Title: Small inducible cytokine subfamily E, member 1 (Endothelial monocyte-activating) (SCYE1), Bos taurus [Q3ZBX5]

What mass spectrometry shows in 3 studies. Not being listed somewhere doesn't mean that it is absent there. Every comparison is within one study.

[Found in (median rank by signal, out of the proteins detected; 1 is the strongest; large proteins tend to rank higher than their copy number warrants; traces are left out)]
• testis: no. 740 of 4400 (1 study)
• anterior pituitary: no. 1100 of 3800 (1 study)
• cumulus cells: no. 1000 of 2100 (1 study)